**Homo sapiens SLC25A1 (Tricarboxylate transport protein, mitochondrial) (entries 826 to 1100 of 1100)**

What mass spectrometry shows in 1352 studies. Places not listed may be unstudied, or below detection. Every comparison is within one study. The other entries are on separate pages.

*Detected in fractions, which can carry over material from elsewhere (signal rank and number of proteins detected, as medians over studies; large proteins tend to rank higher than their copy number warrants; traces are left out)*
BV-173 cells, cell surface	#340 of 2500 (1 study)
engineered vascular tissue, soluble extract	#630 of 8100 (1 study)
B-ALL cell lines, cell surface	#190 of 750 (1 study)
HEK293F cells, microsomes	#420 of 3500 (1 study)
glioblastoma cells, mitochondria-associated membranes	#610 of 7500 (1 study)
HEK293 cells, exported nanoparticle-condensate complexes	#360 of 2500 (1 study)
U2OS cells, nucleus	#300 of 1600 (1 study)
SH-SY5Y cells, cell surface	#360 of 2300 (1 study)
IMR-5 cells, plasma membrane	#510 of 4500 (1 study)
Jurkat cells, SMA-resistant membranes	#300 of 1500 (1 study)
liver, RIPA-soluble fraction	#360 of 2200 (1 study)
BEL-1 cells, cell surface	#380 of 2300 (1 study)
umbilical vein endothelial cells, mitochondria	#430 of 2900 (1 study)
neuroblastoma xenograft, plasma membrane	#520 of 4300 (1 study)
SUP-B15 cells, cell surface	#390 of 2300 (1 study)
HCT116 cells, nucleus	#480 of 3500 (3 studies, 290 to 830)
PANC-1 cells, cell surface	#320 of 1400 (1 study)
NCCIT cells, membranes	#490 of 3400 (1 study)
L363 cells, cell surface	#460 of 3000 (1 study)
fibroblasts, mitochondria-enriched membranes	#480 of 3100 (1 study)
SH-SY5Y cells, mitochondria	#480 of 3000 (1 study)
SH-SY5Y cells, extracellular neuromelanin-like granules	#390 of 1900 (1 study)
HEK293 cells, soluble fraction	#600 of 4300 (1 study)
16HBE14o- cells, microvesicles	#560 of 3800 (1 study)
HepG2 cells, mitochondria	#380 of 1700 (1 study)
A549 cells, nucleus	#360 of 1500 (1 study)
cerebral cortex, microvessels	#720 of 6100 (1 study)
MCF-7 cells, extracellular vesicles	#420 of 2100 (1 study)
metastatic melanoma tissue, extracellular vesicles	#720 of 6000 (1 study)
U2OS cells, mitochondria-enriched membranes	#580 of 3900 (1 study)
ARH-77 cells, cell surface	#470 of 2500 (1 study)
trophectoderm stem cells, nanovesicles	#430 of 2100 (1 study)
BEAS-2B cells, nucleus	#570 of 3600 (1 study)
AMO-1 cells, cell surface	#520 of 3000 (2 studies, 390 to 650)
EBV B lymphoblastoid cells, cell surface	#500 of 2700 (1 study)
U2OS cells, mitochondria	#450 of 2100 (1 study)
HCT116 cells, membranes	#540 of 3100 (2 studies, 330 to 760)
MDA-MB-231 cells, membranes	#660 of 4300 (1 study)
THP-1 macrophages, lipid droplets	#400 of 1600 (1 study)
Jurkat cells, nucleus	#450 of 1900 (1 study)
HT-1197 cells, amyloid fraction	#400 of 1500 (1 study)
umbilical vein endothelial cells, mitochondria (Homo sapiens with Acinetobacter baumannii)	#530 of 2600 (1 study)
lung, insoluble fraction	#390 of 1400 (1 study)
skin, amyloid fibril extract	#470 of 1900 (1 study)
HEK293 cells, polysome fractions 9-10	#580 of 2900 (1 study)
H1299 cells, nuclear inclusions	#650 of 3300 (1 study)
Huh7 cells, cytoplasm	#860 of 5700 (1 study)
SK-N-BE(2)-C cells, plasma membrane	#810 of 4900 (1 study)
SEM cells, cell surface	#560 of 2400 (1 study)
N/TERT keratinocytes, cell surface	#620 of 2800 (1 study)
LAPC-4 cells, extracellular vesicles	#870 of 5600 (1 study)
BEAS-2B cells, cytoplasm	#730 of 3800 (1 study)
SH-SY5Y cells, plasma membrane	#800 of 4600 (1 study)
foreskin fibroblasts, cytoplasm	#920 of 5900 (1 study)
DOK cells, migrasomes	#570 of 2300 (1 study)
NGP cells, plasma membrane	#910 of 5500 (1 study)
fetal cortex cerebroids, soluble ECM fraction	#650 of 2800 (1 study)
REH cells, cell surface	#600 of 2300 (1 study)
TOM-1 cells, cell surface	#620 of 2300 (1 study)
MM.1S cells, cell surface	#700 of 2900 (1 study)
U2OS cells, mitochondrial membranes	#800 of 3600 (1 study)
T128 cells, cell surface	#710 of 2800 (1 study)
KOPN-8 cells, cell surface	#630 of 2100 (1 study)
angular gyrus, Sarkosyl-soluble fraction	#870 of 4000 (1 study)
foreskin fibroblasts, nucleus	#920 of 4500 (1 study)
MDA-MB-231 cells, nucleus	#950 of 4600 (1 study)
vascular smooth muscle cells, extracellular vesicles	#890 of 3900 (1 study)
iPSC-derived cortical neurons, insoluble fraction	#830 of 3200 (1 study)
pancreatic cancer cell lines, cell surface	#880 of 3600 (1 study)
virions (Zaire ebolavirus with Homo sapiens)	#860 of 3300 (1 study)
fibroblasts, organelles	#1200 of 6700 (1 study)
U2OS cells, chromatin	#910 of 3600 (2 studies, 610 to 1200)
retinal pigment epithelium, mitochondria-enriched fraction	#990 of 4100 (1 study)
RPMI 8226 cells, cell surface	#930 of 3400 (1 study)
rhabdomyosarcoma cells, membranes	#1100 of 4500 (1 study)
K562 cells, NP-40-soluble fraction	#1200 of 5400 (1 study)
NLF cells, plasma membrane	#1100 of 4300 (1 study)
fibroblasts, organelles (Homo sapiens with Murine respirovirus)	#1400 of 6700 (1 study)
Huh7 cells, nucleus	#1200 of 4200 (1 study)
RPE1 cells, chromatin	#1300 of 4600 (1 study)
NBL-S cells, plasma membrane	#1400 of 4800 (1 study)
fibroblasts, nucleus	#1600 of 6600 (1 study)
fibroblasts, nucleus (Homo sapiens with Murine respirovirus)	#1800 of 6600 (1 study)

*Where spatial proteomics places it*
mitochondrion	U2OS cells, NCI-H1568 cells, NCI-H1975 cells, NCI-H2009 cells, NCI-H727 cells, Flp-In 293 cells, MRC-5 cells, fibroblasts, HFFF2 cells, liver, HEK293 cells, SGBS adipocytes, THP-1 cells, iNeurons, iPSC-CMs, CFBE41o- cells, A549 cells

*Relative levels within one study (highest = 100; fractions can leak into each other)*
biliary tract cancer cell lines 100, pleura cancer cell lines 95, liver cancer cell lines 83, breast cancer cell lines 74, down to haematopoietic and lymphoid cancer cell lines 32
hCMEC/D3 cells plasma membrane 100, hCMEC/D3 cells crude membranes 92, HBMEC/ciB cells plasma membrane 53, HBMEC/ciB cells crude membranes 46
SK-BR-3 cells 100, HCC1569 cells 83, HCC70 cells 81, LCC2 cells 77, down to HCC1954 cells 50
HCC2157 cells 100, SUM185PE cells 100, MDA-MB-453 cells 91, MDA-MB-231 cells 49, down to BT-549 cells 42
hepatocytes 100, hepatic stellate cells 24, Kupffer cells 16, liver sinusoidal endothelial cells 12
HT-29 cells 100, induced pluripotent stem cells 83, RKO cells 47
RS4;11 cells cell surface 100, BV-173 cells cell surface 96, SUP-B15 cells cell surface 76, BEL-1 cells cell surface 74, down to KOPN-8 cells cell surface 33
Kasumi-1 cells 100, THP-1 cells 88, MV4-11 cells 81, MM1 cells 75, down to UT-7 cells 10
SH-4 cells 100, SK-MEL-3 cells 62, RPMI-7951 cells 51, SK-MEL-1 cells 45, down to A375 cells 34
COG-LL-394h cells 100, COG-LL-355h cells 78, TALL-104 cells 70, TMD5 cells 65, down to MOLT-3 cells 34
foreskin fibroblasts 100, embryonic stem cells 31, 2102Ep cells 22
fractions of trophectoderm stem cells: nanovesicles 100, whole 31, extracellular vesicles 9
adipocytes 100, white adipose tissue 52, stromal vascular fraction 34
Huh7 cells 100, HepG2 cells 88, Hep3B cells 71, HuH-1 cells 58, down to HLE cells 20
MCF7 cells 100, K562 cells 98, NCI-H2030 cells 76, A431 cells 46, down to LPS141 cells 18
SW1990 cells 100, HPAC cells 93, PANC-1 cells 64, AsPC-1 cells 61, down to Panc 10.05 cells 21
HepG2 cells 100, LNCaP cells 95, GAMG cells 87, MCF7 cells 54, down to HEK293 cells 8
Huh7 cells 100, HepG2 cells 88, Hep3B cells 71, HuH-1 cells 58, down to PH5CM-LTb1 cells 16
astrocytes 100, GIN31 cells 61, GIN8 cells 51, GIN28 cells 48
astrocytes membranes 100, GIN31 cells membranes 50, GIN28 cells membranes 45, GIN8 cells membranes 43
CaOV3 cells 100, IGROV1 cells 33, SK-OV-3 cells 28, OVSAHO cells 28, down to ES-2 cells 9
gastric tumor tissue 100, gastric tumor stroma 19, gastric tumor tissue immune cells 17
K562 cells 100, NOMO-1 cells 58, MOLM-16 cells 14
MCF10A cells 100, MDA-MB-231 cells 37, BT-549 cells 22
fractions of MDA-MB-231 cells: motile vesicles 100, blebbisomes 94, large extracellular vesicles 41, small extracellular vesicles 1

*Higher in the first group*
6 Gy irradiation (48 h) vs untreated, in PBRM1 knockout cells [human 1BR3-hTERT immortalized fibroblasts]: 1.6x (n=2)
PeS-9 (4 µM, 48 h) vs DMSO vehicle [human 22Rv1 prostate cancer cells]: 1.6x (n=3)
22Rv1 prostate cancer cells vs benign RWPE-1 cells, both in MEM [human 22Rv1 prostate cancer cells vs human RWPE-1 benign prostate epithelial cells]: 3.7x (n=3)
gefitinib (48 h) vs untreated, both with control siRNA [human A431 epidermoid carcinoma cells]: 1.3x (n=3)
osteogenic induction for 14 days vs growth medium (day 0), mock control cells [human ASC/TERT1 adipose-derived mesenchymal stem cells carrying an empty vector]: 1.8x (n=3)
adipogenic differentiation (14 days) vs undifferentiated [human bone marrow-derived mesenchymal stromal cells expanded in culture]: 3x (n=5)
20 µM E2 vs untreated [human BT474 breast cancer cells]: 2x (n=4)
differentiated cells vs stem cells [differentiated epithelial cells of human colon organoids grown in vitro vs stem cells of human colon organoids grown in vitro]: 1.6x (n=3)
1% O2 vs 20% O2 for 7 days [primary human coronary artery endothelial cells cultured for 7 days]: 1.6x (n=5)
cortical organoids (IDMA medium) vs undifferentiated iPSCs [10-week cortical organoids differentiated from human induced pluripotent stem cells vs human induced pluripotent stem cells (UCLiOO017-A-1 line)]: 3x (n=3)
cortical organoids (BrainPhys medium) vs undifferentiated iPSCs [10-week cortical organoids differentiated from human induced pluripotent stem cells vs human induced pluripotent stem cells (UCLiOO017-A-1 line)]: 2.8x (n=3)
conversion into adipocyte-like cells vs non-converted fibroblasts [normal human dermal fibroblasts cultured in vitro]: 2x (n=6)
60 days of differentiation vs undifferentiated stem cells [human neocortex-derived neuroepithelial stem cell cultures]: 1.8x (n=3)
90 days of differentiation vs undifferentiated stem cells [human neocortex-derived neuroepithelial stem cell cultures]: 1.6x (n=3)
120 days of differentiation vs undifferentiated stem cells [human neocortex-derived neuroepithelial stem cell cultures]: 2.1x (n=2)
rosiglitazone vs solvent control [adipocytes differentiated in culture from stromal vascular fraction cells of human subcutaneous adipose tissue]: 11x (n=7)
neoplastic parenchyma vs histologically healthy acinar parenchyma [microdissected parenchymal regions of pancreas from pancreatic ductal adenocarcinoma patients]: 1.5x (n=9)
HSV-1 infection 72 h vs 0 h [human gingival fibroblasts cultured in vitro]: 1.6x (n=3)
YRDC knockdown vs control knockdown, both in high threonine medium [human GSC456 glioblastoma stem cells]: 1.4x (n=4)
ADAM12S overexpression vs ZsGreen control [human H1688 small cell lung cancer cells stably expressing ZsGreen]: 1.6x (n=3)
miR-195-5p mimic vs negative control mimic [human HCT116 colorectal cancer cells]: 2.8x (n=3)
miR-497-5p mimic vs negative control mimic [human HCT116 colorectal cancer cells]: 2.4x (n=3)
CSC-enriched spheroids in serum-free 3D culture vs adherent parental cells in serum-containing medium [human HCT116 colorectal cancer cells]: 1.9x (n=3)
MFN2-FLAG re-expression vs MFN2 knockout [human HEK293 cells]: 1.5x (n=5)
day 12 of HC3X differentiation vs day 0 undifferentiated [human induced pluripotent stem cells undergoing hepatogenic differentiation]: 4.6x (n=4)
venetoclax-azacitidine resistant subline vs parental [human HL-60 acute myeloid leukemia cells]: 1.8x (n=4)
RSL3 vs vehicle (DMSO) [human HT-1080 fibrosarcoma cells]: 1.5x (n=3)
ionizing radiation-induced senescence vs proliferating cells [human hTERT RPE-1 retinal pigment epithelial cells]: 2x (n=4)
PHLDA1 silencing vs control shRNA [human IMR-32 neuroblastoma cells stably transduced with shRNA lentivirus]: 2.1x (n=5)
replicative senescent vs proliferative [NP-40-insoluble fraction of human IMR90 lung fibroblasts]: 1.6x (n=4)
replicative senescent vs proliferative, both ATP-supplemented [NP-40-insoluble fraction of human IMR90 lung fibroblasts]: 1.6x (n=4)
replicative senescent vs proliferative [total lysate of human IMR90 lung fibroblasts]: 1.5x (n=4)
Inflachromene (5 days) vs untreated [proliferative early-passage human IMR90 lung fibroblasts]: 1.9x (n=3)
serum starvation (0.01% FBS, 1 day) vs complete medium [proliferative early-passage human IMR90 lung fibroblasts]: 2.5x (n=3)
induced hepatocytes vs iPSCs, both control [induced hepatocytes differentiated from human iPSCs in culture vs human induced pluripotent stem cells]: 3.4x (n=5)
day 14 of neuronal induction vs undifferentiated iPSCs [human iPSC-derived cells carrying doxycycline-inducible NGN2, cultured feeder-free]: 1.7x (n=3)
day 17 of differentiation vs day 0 [human induced pluripotent stem cells differentiated into keratinocytes in culture]: 1.8x (n=5)
day 7 of neuronal differentiation vs undifferentiated iPSCs [human KOLF2.1J iPSCs differentiated into neurons in culture]: 1.8x (n=5)
day 10 of neuronal differentiation vs undifferentiated iPSCs [human KOLF2.1J iPSCs differentiated into neurons in culture]: 1.5x (n=5)
day 14 of neuronal differentiation vs undifferentiated iPSCs [human KOLF2.1J iPSCs differentiated into neurons in culture]: 1.7x (n=5)
day 21 of neuronal differentiation vs undifferentiated iPSCs [human KOLF2.1J iPSCs differentiated into neurons in culture]: 1.8x (n=5)
day 28 of neuronal differentiation vs undifferentiated iPSCs [human KOLF2.1J iPSCs differentiated into neurons in culture]: 1.9x (n=5)
day 5 vs day 3 of doxycycline-induced NGN3 differentiation [human NGN3-inducible iPSC-derived neurons (NGN3m line) differentiated in culture]: 2x (n=3)
day 9 of differentiation vs day 0 iPSCs [human Ff-I01 iPSCs differentiated into hepatocyte-like cells in 2D culture]: 2.5x (n=3)
day 11 of differentiation vs day 0 iPSCs [human Ff-I01 iPSCs differentiated into hepatocyte-like cells in 2D culture]: 3.4x (n=3)
day 13 of differentiation vs day 0 iPSCs [human Ff-I01 iPSCs differentiated into hepatocyte-like cells in 2D culture]: 7x (n=3)
day 17 of differentiation vs day 0 iPSCs [human Ff-I01 iPSCs differentiated into hepatocyte-like cells in 2D culture]: 15x (n=2)
day 21 of differentiation vs day 0 iPSCs [human Ff-I01 iPSCs differentiated into hepatocyte-like cells in 2D culture]: 9.4x (n=3)
PMA vs untreated, in SNORD91A-inactivated cells [human K562 cells with SNORD91A gene inactivated]: 1.6x (n=4)
imatinib-resistant ImR vs parental K562, both drug-free [human K562 chronic myeloid leukemia cells and their imatinib-resistant derivative ImR]: 1.5x (n=4)
hepatocellular carcinoma vs intrahepatic cholangiocarcinoma on normal liver [fresh-frozen tumour tissue from patients with liver or bile duct cancers]: 2.2x (n=6)
MALAT1 knockdown vs negative control [human LM3 hepatocellular carcinoma cells]: 2x (n=3)
apalutamide-resistant vs parental [human LNCaP prostate cancer cells grown in 2D culture]: 2.6x (n=3)
LNCaP prostate cancer cells vs benign RWPE-1 cells, both in MEM [human LNCaP prostate cancer cells vs human RWPE-1 benign prostate epithelial cells]: 4.4x (n=3)
day 15 of differentiation vs day 0, wild type [human LUHMES cells differentiated towards neurons in culture]: 2.2x (n=3)
cisplatin-resistant vs cisplatin-sensitive [human MDA-MB-231 triple-negative breast cancer cells]: 1.6x (n=3)
palbociclib (7 days) vs DMSO, in serum-containing medium [human MDA-MB-231 breast cancer cells]: 3.1x (n=2)
palbociclib (7 days) vs DMSO, serum-free medium for the last 24 h [human MDA-MB-231 breast cancer cells]: 2.5x (n=3)
100 nM crenolanib vs DMSO control [human MOLM-14 acute myeloid leukemia cells]: 1.3x (n=3)
ALKAL2 with lorlatinib vs ALKAL2 alone, 24 h [human NB1 neuroblastoma cells]: 1.3x (n=2)
doxycycline-induced CDS2 knockout vs DMSO vehicle [human OMM2.5 uveal melanoma cells expressing Cas9 with a doxycycline-inducible CDS2 sgRNA]: 1.5x (n=3)
RMC-7977 (168 h) vs DMSO [human PANC-1 pancreatic cancer cells]: 2x (n=3)
day 59 duct-like organoids vs day 13 pancreatic progenitors [pancreatic cells differentiated in vitro from human embryonic stem cell line HUES8]: 1.6x (n=3)
5 uM brequinar (24 h) vs DMSO [human PaTu-8988T pancreatic cancer cells]: 1.8x (n=3)
PC3 prostate cancer cells vs benign RWPE-1 cells, both in MEM [human PC3 prostate cancer cells vs human RWPE-1 benign prostate epithelial cells]: 1.7x (n=3)
day 8 vs day 0 of neuronal induction, 2D culture [human ReNcell neural stem cells differentiated into neurons]: 2x (n=2)
day 18 vs day 0 of neuronal induction, 2D culture [human ReNcell neural stem cells differentiated into neurons]: 2.1x (n=2)
day 3 vs day 0 of neuronal induction, 3D culture [human ReNcell neural stem cells differentiated into neurons]: 1.5x (n=2)
day 8 vs day 0 of neuronal induction, 3D culture [human ReNcell neural stem cells differentiated into neurons]: 1.7x (n=2)
day 18 vs day 0 of neuronal induction, 3D culture [human ReNcell neural stem cells differentiated into neurons]: 2.2x (n=2)
palbociclib 6 days vs 2 days [human RPE1 cells arrested in G1 with palbociclib]: 1.5x (n=3)
palbociclib alone (enlarged) vs palbociclib plus Torin1 for 6 days [human RPE1 cells arrested in G1 with palbociclib]: 1.5x (n=3)
enlarged cells vs contact-inhibited cells, both in palbociclib for 6 days [human RPE1 cells arrested in G1 with palbociclib]: 1.3x (n=3)
differentiated vs undifferentiated, wild type [human SH-SY5Y neuroblastoma cells]: 2.5x (n=3)
FT671 vs DMSO, undifferentiated [human SH-SY5Y neuroblastoma cells]: 2.5x (n=3)
retinoic acid in 10% FBS for 6 days vs undifferentiated [human SH-SY5Y neuroblastoma cells]: 3.7x (n=3)
retinoic acid then retinoic acid plus TPA in 10% FBS for 6 days vs undifferentiated [human SH-SY5Y neuroblastoma cells]: 2.7x (n=3)
retinoic acid in 3% FBS for 6 days vs undifferentiated [human SH-SY5Y neuroblastoma cells]: 2.7x (n=3)
retinoic acid then retinoic acid plus TPA in 3% FBS for 6 days vs undifferentiated [human SH-SY5Y neuroblastoma cells]: 2.3x (n=3)
differentiation for 10 days vs undifferentiated, wild type [human SH-SY5Y neuroblastoma cells]: 2.4x (n=3)
CDS2 knockout vs control sgRNA [human SK-MEL-2 melanoma cells]: 1.6x (n=4)
FB23-2 (8 µM, 24 h) vs DMSO [patient-derived SU-DIPGXIII diffuse midline glioma cells]: 2x (n=3)
hypoxia vs normoxia, both at pH 6.4 [human SW1222 colorectal cancer cells]: 1.8x (n=3)
SW620 vs SW480 cells [human SW620 colorectal adenocarcinoma cells vs human SW480 colorectal adenocarcinoma cells]: 1.7x (n=3)
Semliki Forest virus infection vs mock [human THP-1 cells]: 1.7x (n=4)
0.5 mM glyoxal (48 h) vs untreated [primary human umbilical vein endothelial cells (HUVEC)]: 2.1x (n=4)
1 mM glyoxal (48 h) vs untreated [primary human umbilical vein endothelial cells (HUVEC)]: 2.7x (n=4)

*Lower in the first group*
CR-1-31-B (10 nM, 36 h) vs DMSO [human A375 melanoma cells]: 1.5x (n=4)
EBV infection (2 days) vs uninfected [primary B cells isolated from human peripheral blood and cultured]: 1.4x (n=3)
EBV infection (4 days) vs uninfected [primary B cells isolated from human peripheral blood and cultured]: 1.8x (n=3)
EBV infection (7 days) vs uninfected [primary B cells isolated from human peripheral blood and cultured]: 1.5x (n=3)
BT-549 triple-negative breast cancer cells vs non-tumorigenic MCF-10A cells [human BT-549 breast cancer cells vs human MCF-10A breast epithelial cells]: 4.4x (n=9)
hESC-macrophage engraftment vs no macrophages, day 3 [engineered cardiac microtissues from human embryonic stem cell-derived cardiomyocytes and fibroblasts]: 1.7x (n=7)
Barrett's esophagus vs normal esophagus [esophageal biopsies from humans]: 1.9x (n=5)
AAV5 triple transfection (72 h) vs mock transfection [human FreeStyle 293-F (HEK293) suspension cells]: 1.6x (n=3)
MFN2 knockout vs wild type [human HEK293 cells]: 1.7x (n=5)
COX6B1 knockout vs wild type [human HEK293 cells]: 1.9x (n=3)
ATP5F1B knockout vs wild type [human HEK293 cells]: 1.8x (n=3)
SDHA knockout vs control [human HEK293 cells]: 1.5x (n=3)
HNF4A DNA-binding domain deletion vs wild type, at day 9 [hepatic progenitor cells (day 9 of differentiation) derived from human embryonic stem cells]: 1.7x (n=4)
HNF4A DNA-binding domain deletion vs wild type, at day 16 [immature hepatocytes (day 16 of differentiation) derived from human embryonic stem cells]: 1.7x (n=4)
25 µM mitragynine (24 h) vs DMSO vehicle [human HT-29 colorectal adenocarcinoma cells]: 1.7x (n=5)
50 µM mitragynine (24 h) vs DMSO vehicle [human HT-29 colorectal adenocarcinoma cells]: 1.6x (n=5)
ulcer edge vs paired non-involved tissue [ileal biopsies from patients with Crohn's disease]: 1.6x (n=8)
iPSC 201B7 vs parental dermal fibroblasts [human induced pluripotent stem cells 201B7 vs human dermal fibroblasts HDF1388 in culture]: 1.5x (n=3)
passage 0 vs day 17 of differentiation [human induced pluripotent stem cells differentiated into keratinocytes in culture]: 1.6x (n=5)
day 1 vs day 0 of doxycycline-induced NGN3 differentiation [human NGN3-inducible iPSC-derived neurons (NGN3m line) differentiated in culture]: 1.8x (n=3)
day 3 vs day 0 of doxycycline-induced NGN3 differentiation [human NGN3-inducible iPSC-derived neurons (NGN3m line) differentiated in culture]: 2.5x (n=3)
chronic BRAF-inhibitor resistant vs parental, both DMSO-treated [human K029A melanoma cells]: 2.7x (n=3)
MYLIP knockdown vs non-targeting control [lysosomes isolated by Lyso-IP from human K562 CRISPRi cells (total lysosomal extract)]: 1.9x (n=3)
hepatocellular carcinoma tumor vs adjacent non-tumor tissue [liver tissue from patients with hepatocellular carcinoma]: 1.8x (n=124)
severe alcohol-related hepatitis vs healthy liver [RIPA-soluble protein fraction of human liver tissue]: 2.1x (n=11)
alcohol-related cirrhosis vs healthy liver [RIPA-soluble protein fraction of human liver tissue]: 2x (n=11)
CL1-5 cell line vs CL1-0 cell line [membrane proteins from human lung adenocarcinoma cell lines]: 5.2x (n=3)
FGF2 (24 h) vs control [human MCF-7 breast cancer cells]: 1.5x (n=3)
IFNγ (250 U/ml, 48 h) vs untreated [human MD55A3 melanoma cells]: 7.4x (n=2)
TR-57 (150 nM, 48 h) vs DMSO vehicle [human MDA-MB-231 triple-negative breast cancer cells]: 1.6x (n=11)
MDA-MB-231 triple-negative breast cancer cells vs non-tumorigenic MCF-10A cells [human MDA-MB-231 breast cancer cells vs human MCF-10A breast epithelial cells]: 2.7x (n=9)
PMA vs untreated [human MO3.13 oligodendroglial cell line]: 1.6x (n=3)
CAF-induced MDSC vs immature dendritic cells [monocyte-derived myeloid cells from healthy human blood donors]: 2.3x (n=3)
IGF1 supplementation vs none, day 5 of differentiation [primary human myotubes differentiated in culture from skeletal muscle myoblasts in serum-free medium]: 1.6x (n=4)
pancreatoblastoma vs normal [formalin-fixed paraffin-embedded pancreas tissue from people]: 1.8x (n=9)
PDIA1 knockdown vs scrambled control [human prostate cancer cells]: 2.3x (n=5)
periprosthetic joint infection vs non-infectious arthroplasty failure [sonicate fluid from arthroplasty components removed at revision surgery from people]: 1.9x (n=24)
4 days vs 0 min of differentiation [human pluripotent stem cells differentiating into cerebral organoids]: 1.3x (n=4)
8 days vs 0 min of differentiation [human pluripotent stem cells differentiating into cerebral organoids]: 1.4x (n=4)
temozolomide for 21 days vs untreated [human U251 glioblastoma cells under continuous temozolomide treatment]: 1.6x (n=5)
severe obesity vs non-obese controls [visceral abdominal adipose tissue of adults]: 1.9x (n=16)

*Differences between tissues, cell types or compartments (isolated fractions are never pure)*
embryonal carcinoma cells vs foreskin fibroblasts [Homo sapiens]: 4.3x lower (n=3)
late vs early endosomes, infected without amphotericin B [Homo sapiens A549 cells]: 1.5x higher (n=3)
primary adipocytes vs stromal vascular fraction [Homo sapiens]: 3x higher (n=7)
density fraction 4 (endo-lysosomal-enriched EVs) vs fraction 1 (plasma membrane-enriched EVs) [extracellular vesicles isolated by density gradient from postmortem brain tissue of individuals with Alzheimer's disease]: 1.8x higher (n=8)
density fraction 7 (mitochondria-enriched EVs) vs fraction 4 (endo-lysosomal-enriched EVs) [extracellular vesicles isolated by density gradient from postmortem brain tissue of individuals with Alzheimer's disease]: 5.5x higher (n=8)
density fraction 8 vs fraction 1 [extracellular vesicles isolated by density gradient from postmortem brain tissue of individuals with Alzheimer's disease]: 19x higher (n=5)
membrane/organelle fraction vs cytosol, resting cells [Homo sapiens CD4+ T cells]: 4.5x higher (n=3)
isolated cerebral vessels vs bulk cortical tissue [cortical brain tissue of healthy adult humans]: 3.1x higher (n=4)
cultured fibroblasts vs cultured keratinocytes [Homo sapiens]: 2.8x lower (n=5)
embryonic stem cells vs foreskin fibroblasts [Homo sapiens]: 3.2x lower (n=3)
foreskin fibroblasts vs H9 embryonic stem cells [Homo sapiens]: 1.4x lower (n=3)
tumor cell regions vs cancer-associated fibroblast regions [Homo sapiens]: 5.1x higher (n=3)
HBMEC/ciB vs hCMEC/D3 plasma membrane [Homo sapiens plasma membrane]: 1.9x lower (n=3)
nuclear fraction vs cytoplasmic fraction [Homo sapiens HEK293F cells]: 3.3x higher (n=4)
microsomes vs cell lysate [human HEK293T cells expressing cleavable epitope-tagged REEP5]: 1.7x lower (n=3)
hepatic stellate cells vs hepatocytes [Homo sapiens]: 4x lower (n=3)
HepG2 cells vs PH5CH hepatocytes [Homo sapiens]: 3.8x higher (n=3)
Huh-7 Lunet hepatoma cells vs HEK293 cells [Homo sapiens]: 3.4x higher (n=4)
hiPS cells vs HEK293 cells, both carrying inducible KRAB-dCas9 [Homo sapiens]: 4.1x higher (n=3)
100,000 g pellet vs 10,000 g pellet [extracellular vesicles from conditioned medium of human Jurkat cells]: 7.5x lower (n=3)
KURAMOCHI vs CAOV3 cells [Homo sapiens]: 3.7x lower (n=6)
liver sinusoidal endothelial cells vs hepatocytes [Homo sapiens]: 8.2x lower (n=3)
low-density vs normal-density neutrophils, both after surgery [Homo sapiens]: 7.3x lower (n=4)
MCF-7 vs HEK293 cells [Homo sapiens]: 2.5x higher (n=3)
MoVes vs small EVs [extracellular vesicles from human MDA-MB-231 breast cancer cells]: 210x higher (n=3)
nucleus vs whole cell input [human neural stem cells]: 1.6x lower (n=4)
stroma vs tumor epithelium [Homo sapiens]: 2.3x lower (n=15)
PC3 vs 22RV1 cells, both vehicle controls in full medium [Homo sapiens]: 1.7x lower (n=2)
RKO cells vs iPSCs [Homo sapiens]: 1.7x lower (n=3)
SCC-25 cells vs HSC-6 cells [Homo sapiens]: 2.6x lower (n=3)
extruded nanovesicles vs whole cell lysate [Homo sapiens trophectoderm stem cells]: 2.7x higher (n=5)
extracellular vesicles vs whole cell lysate [Homo sapiens trophectoderm stem cells]: 2.8x lower (n=6)
whole adipose tissue vs stromal vascular fraction [Homo sapiens]: 1.6x higher (n=7)

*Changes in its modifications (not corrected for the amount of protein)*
K255 acetylation (P53007): MS-275 (3 µM, 24 h) vs untreated [human HAP1 cells]: 1.5x higher (n=3)
S156 phosphorylation (P53007): 10% serum (10 min) vs untreated [human cardiac myocytes (HCM) in culture]: 10x lower (n=4)
S156 phosphorylation (P53007): 10% serum (10 min) vs untreated [human HaCaT cells]: 26x lower (n=4)
S156 phosphorylation (P53007): DYRK1B-SFB overexpression (doxycycline, 36 h) vs DYRK1B control line [human RPE1 epithelial cells]: 1.3x higher (n=2)
T155 phosphorylation (P53007): 8 days vs 0 min of differentiation [human pluripotent stem cells differentiating into cerebral organoids]: 1.4x lower (n=4)